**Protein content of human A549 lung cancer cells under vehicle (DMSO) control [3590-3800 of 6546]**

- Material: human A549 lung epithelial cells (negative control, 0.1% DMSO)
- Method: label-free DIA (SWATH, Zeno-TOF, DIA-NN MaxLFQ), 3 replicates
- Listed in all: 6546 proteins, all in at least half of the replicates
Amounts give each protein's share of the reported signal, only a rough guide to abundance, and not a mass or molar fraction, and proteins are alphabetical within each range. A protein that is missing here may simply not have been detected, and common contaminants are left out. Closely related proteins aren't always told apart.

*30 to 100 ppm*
A-kinase anchor protein 9 (AKAP9); Anaphase-promoting complex subunit 4 (ANAPC4); Argininosuccinate synthase (ASS1); CCR4-NOT transcription complex subunit 3 (CNOT3); Ceruloplasmin (CP); Cytohesin-2 (CYTH2); Deoxynucleotidyltransferase terminal-interacting protein 2 (DNTTIP2); Probable rRNA-processing protein EBP2 (EBNA1BP2); Protocadherin Fat 1 (FAT1); Vitamin K-dependent gamma-carboxylase (GGCX); Ras GTPase-activating-like protein IQGAP3 (IQGAP3); Iron-responsive element-binding protein 2 (IREB2); N(6)-adenosine-methyltransferase non-catalytic subunit METTL14 (METTL14); Mixed lineage kinase domain-like protein (MLKL); Large ribosomal subunit protein bL27m (MRPL27); NADH dehydrogenase [ubiquinone] 1 alpha subcomplex assembly factor 4 (NDUFAF4); NTF2-related export protein 1 (NXT1); Protein odr-4 homolog (ODR4); 5-phosphohydroxy-L-lysine phospho-lyase (PHYKPL); Patatin-like phospholipase domain-containing protein 6 (PNPLA6); RING-type E3 ubiquitin-protein ligase PPIL2 (PPIL2); Pre-mRNA-splicing factor 38B (PRPF38B).
RanBP-type and C3HC4-type zinc finger-containing protein 1 (RBCK1); RNA-binding motif, single-stranded-interacting protein 1 (RBMS1); Man(5)GlcNAc(2)-PP-dolichol translocation protein RFT1 (RFT1); SWI/SNF-related matrix-associated actin-dependent regulator of chromatin subfamily D member 1 (SMARCD1); Spastin (SPAST); RNA polymerase II subunit A C-terminal domain phosphatase SSU72 (SSU72); Mitochondrial import inner membrane translocase subunit Tim29 (TIMM29); Gamma-tubulin complex component 5 (TUBGCP5); Vacuolar protein sorting-associated protein 45 (VPS45).

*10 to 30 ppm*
Angio-associated migratory cell protein (AAMP); Protein AAR2 homolog (AAR2); Mitochondrial potassium channel ATP-binding subunit (ABCB8); Lysosomal acid phosphatase (ACP2); Acetyl-coenzyme A synthetase 2-like, mitochondrial (ACSS1); Gamma-adducin (ADD3); Adhesion G-protein coupled receptor G2 (ADGRG2); 1-acyl-sn-glycerol-3-phosphate acyltransferase alpha (AGPAT1); Chitobiosyldiphosphodolichol beta-mannosyltransferase (ALG1); N-acetylglucosamine-6-phosphate deacetylase (AMDHD2); Anillin (ANLN); E3 ubiquitin-protein ligase ARIH2 (ARIH2); Autophagy-related protein 16-1 (ATG16L1); V-type proton ATPase 116 kDa subunit a 2 (ATP6V0A2); ATP synthase mitochondrial F1 complex assembly factor 2 (ATPAF2); Attractin (ATRN); BRISC and BRCA1-A complex member 1 (BABAM1); BAG family molecular chaperone regulator 1 (BAG1); BAG family molecular chaperone regulator 5 (BAG5); 2-oxoisovalerate dehydrogenase subunit alpha, mitochondrial (BCKDHA); BET1 homolog (BET1); BRCA1-associated protein (BRAP); Bromodomain-containing protein 4 (BRD4); Carbonic anhydrase 13 (CA13); Carbonic anhydrase 9 (CA9); Core-binding factor subunit beta (CBFB).
Cystathionine beta-synthase (CBS); Chromobox protein homolog 8 (CBX8); Cyclin-K (CCNK); Ubiquitin-conjugating enzyme E2 R1 (CDC34); Cyclin-dependent kinase 4 (CDK4); Cyclin-dependent kinase 6 (CDK6); Ceramide synthase 6 (CERS6); Chromodomain-helicase-DNA-binding protein 3 (CHD3); Rab proteins geranylgeranyltransferase component A 1 (CHM); Inhibitor of nuclear factor kappa-B kinase subunit alpha (CHUK); Cap-specific mRNA (nucleoside-2'-O-)-methyltransferase 1 (CMTR1); Cytochrome c oxidase assembly factor 7 (COA7); Conserved oligomeric Golgi complex subunit 6 (COG6); COMM domain-containing protein 1 (COMMD1); COMM domain-containing protein 10 (COMMD10); Ubiquinone biosynthesis monooxygenase COQ6, mitochondrial (COQ6); Atypical kinase COQ8B, mitochondrial (COQ8B); Cytoplasmic FMR1-interacting protein 2 (CYFIP2); Disabled homolog 2 (DAB2); Death-associated protein kinase 3 (DAPK3); DDB1- and CUL4-associated factor 1 (DCAF1); DDB1- and CUL4-associated factor 8 (DCAF8); Dynactin subunit 5 (DCTN5); ATP-dependent RNA helicase DHX8 (DHX8); Death-inducer obliterator 1 (DIDO1); Dynein axonemal assembly factor 10 (DNAAF10).
DnaJ homolog subfamily C member 5 (DNAJC5); Dedicator of cytokinesis protein 7 (DOCK7); Protein DOP1B (DOP1B); Dystonin (DST); Protein EFR3 homolog A (EFR3A); Nuclease EXOG, mitochondrial (EXOG); rRNA-processing protein FCF1 homolog (FCF1); Adrenodoxin, mitochondrial (FDX1); Ribitol 5-phosphate transferase FKRP (FKRP); N-acetylgalactosamine-6-sulfatase (GALNS); GRIP and coiled-coil domain-containing protein 2 (GCC2); Glutaryl-CoA dehydrogenase, mitochondrial (GCDH); ADP-ribosylation factor-binding protein GGA1 (GGA1); GH3 domain-containing protein (GHDC); DNA replication complex GINS protein PSF1 (GINS1); Glutamate dehydrogenase 2, mitochondrial (GLUD2); Guanine nucleotide-binding protein-like 1 (GNL1); Dihydroxyacetone phosphate acyltransferase (GNPAT); GSK3B-interacting protein (GSKIP); Guanosine-3',5'-bis(diphosphate) 3'-pyrophosphohydrolase MESH1 (HDDC3); Lymphoid-specific helicase (HELLS); Huntingtin-interacting protein 1-related protein (HIP1R); (3R)-3-hydroxyacyl-CoA dehydrogenase (HSD17B8); Immediate early response 3-interacting protein 1 (IER3IP1); Influenza virus NS1A-binding protein (IVNS1ABP); Kinesin-like protein KIF16B (KIF16B).
DNA/RNA-binding protein KIN17 (KIN); Kelch domain-containing protein 4 (KLHDC4); Kinase suppressor of Ras 1 (KSR1); Leucine carboxyl methyltransferase 1 (LCMT1); Inner nuclear membrane protein Man1 (LEMD3); Lysophosphatidylcholine acyltransferase 2 (LPCAT2); Leucine-rich repeat-containing protein 57 (LRRC57); Volume-regulated anion channel subunit LRRC8A (LRRC8A); Protein LSM12 (LSM12); E3 ubiquitin-protein ligase listerin (LTN1); Alpha-mannosidase 2x (MAN2A2); Enoyl-[acyl-carrier-protein] reductase, mitochondrial (MECR); Large ribosomal subunit protein mL40 (MRPL40); Microtubule cross-linking factor 1 (MTCL1); Mitochondrial fission process protein 1 (MTFP1); Serine/threonine-protein kinase mTOR (MTOR); Alpha-N-acetylglucosaminidase (NAGLU); NBAS subunit of NRZ tethering complex (NBAS); Next to BRCA1 gene 1 protein (NBR1); Neurochondrin (NCDN); Nuclear receptor corepressor 2 (NCOR2); Negative elongation factor C/D (NELFCD); Nuclear transcription factor Y subunit beta (NFYB); NF-kappa-B-activating protein (NKAP); Nostrin (NOSTRIN); Occludin (OCLN).
5-oxoprolinase (OPLAH); Protein OS-9 (OS9); Deubiquitinase OTUD6B (OTUD6B); PCNA-interacting partner (PARPBP); PRKC apoptosis WT1 regulator protein (PAWR); Protein PAXX (PAXX); Phenazine biosynthesis-like domain-containing protein (PBLD); 3',5'-cyclic-AMP phosphodiesterase 4D (PDE4D); Phosphorylase b kinase regulatory subunit alpha, skeletal muscle isoform (PHKA1); Phosphatidylinositol 4-kinase alpha (PI4KA); Phosphatidylinositol 5-phosphate 4-kinase type-2 alpha (PIP4K2A); 1-phosphatidylinositol 4,5-bisphosphate phosphodiesterase beta-3 (PLCB3); Pogo transposable element with KRAB domain (POGK); DNA-directed RNA polymerase III subunit RPC2 (POLR3B); Ribonuclease P protein subunit p29 (POP4); Serine/threonine-protein phosphatase 2A 56 kDa regulatory subunit alpha isoform (PPP2R5A); Lysosomal Pro-X carboxypeptidase (PRCP); DNA primase large subunit (PRIM2); 5'-AMP-activated protein kinase subunit beta-1 (PRKAB1); Proline dehydrogenase 1, mitochondrial (PRODH); Mitochondrial ribonuclease P catalytic subunit (PRORP); Pre-mRNA-processing factor 39 (PRPF39); Tyrosine-protein phosphatase non-receptor type 9 (PTPN9); Pumilio homolog 2 (PUM2); Ras-related protein Rab-3B (RAB3B); Rab-like protein 3 (RABL3).
Ras GTPase-activating protein 1 (RASA1); Retinoblastoma-associated protein (RB1); Retinoblastoma-binding protein 5 (RBBP5); CAAX prenyl protease 2 (RCE1); RAB11-binding protein RELCH (RELCH); Ribose-5-phosphate isomerase (RPIA); Ribosomal protein S6 kinase alpha-1 (RPS6KA1); Mitochondrial mRNA pseudouridine synthase RPUSD3 (RPUSD3); Ribosome biogenesis regulatory protein homolog (RRS1); NAD(P)H oxidoreductase RTN4IP1, mitochondrial (RTN4IP1); Protein Smaug homolog 2 (SAMD4B); 45 kDa calcium-binding protein (SDF4); Semaphorin-4B (SEMA4B); Nucleotide exchange factor SIL1 (SIL1); Sialin (SLC17A5); Metal cation symporter ZIP14 (SLC39A14); Cystine/glutamate transporter (SLC7A11); Survival of motor neuron-related-splicing factor 30 (SMNDC1); Spermatogenesis-associated serine-rich protein 2 (SPATS2); Signal transducing adapter molecule 1 (STAM); Surfeit locus protein 1 (SURF1); Protein SYS1 homolog (SYS1); E3 ubiquitin-protein ligase synoviolin (SYVN1); Tuftelin-interacting protein 11 (TFIP11); Threonine synthase-like 1 (THNSL1); Transmembrane protein 115 (TMEM115).
BOS complex subunit TMEM147 (TMEM147); Torsin-1A (TOR1A); Torsin-4A (TOR4A); Tumor protein p53-inducible protein 11 (TP53I11); tRNA (uracil-5-)-methyltransferase homolog A (TRMT2A); Transformation/transcription domain-associated protein (TRRAP); Tetratricopeptide repeat protein 19, mitochondrial (TTC19); Dolichyl-diphosphooligosaccharide--protein glycosyltransferase subunit TUSC3 (TUSC3); Ubiquitin-associated and SH3 domain-containing protein A (UBASH3A); Ubiquitin-conjugating enzyme E2 S (UBE2S); Ubiquitin carboxyl-terminal hydrolase 48 (USP48); Vacuolar protein sorting-associated protein 16 homolog (VPS16); Syndetin (VPS50); tRNA (guanine-N(7)-)-methyltransferase non-catalytic subunit WDR4 (WDR4); WD repeat-containing protein 41 (WDR41); WD repeat domain phosphoinositide-interacting protein 3 (WDR45B); Wolframin (WFS1); 3'-5' RNA helicase YTHDC2 (YTHDC2); YTH domain-containing family protein 1 (YTHDF1); Zinc finger CCCH domain-containing protein 4 (ZC3H4); Zinc finger E-box-binding homeobox 1 (ZEB1); Abscission/NoCut checkpoint regulator (ZFYVE19); Cytoplasmic 60S subunit biogenesis factor ZNF622 (ZNF622); Zinc finger HIT domain-containing protein 2 (ZNHIT2).